# Canis lupus Polyadenylate-binding protein (PABPC1)

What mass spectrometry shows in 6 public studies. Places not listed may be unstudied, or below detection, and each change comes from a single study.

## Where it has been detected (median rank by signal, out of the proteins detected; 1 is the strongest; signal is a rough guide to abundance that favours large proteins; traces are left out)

  SI-6 cells (Canis lupus familiaris with Influenza A virus) — #150 of 1300 (1 study)
  MDCK cells (Canis lupus familiaris with Influenza A virus) — #150 of 1300 (1 study)
  endothelial colony-forming cells — #430 of 7200 (1 study)
  mammary tumor — #340 of 2000 (1 study)

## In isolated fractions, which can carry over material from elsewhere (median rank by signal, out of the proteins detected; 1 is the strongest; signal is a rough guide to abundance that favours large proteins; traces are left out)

  jejunum, mucus — #420 of 3500 (1 study)
  ileum, mucus — #490 of 3100 (1 study)
  duodenum, mucus — #510 of 3300 (1 study)
  dog uterine stromal cells, extracellular vesicles — #470 of 2200 (1 study)
  distal colon, mucus — #690 of 3600 (1 study)
  cecum, mucus — #670 of 2700 (1 study)
  proximal colon, mucus — #760 of 3200 (1 study)

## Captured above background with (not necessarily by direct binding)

  Pals1-APEX2-EGFP with H2O2 (0 min) vs no-peroxide control, in streptavidin pull-downs of APEX2 proximity-labelled proteins from MDCK-II cells: 11-fold (n=3)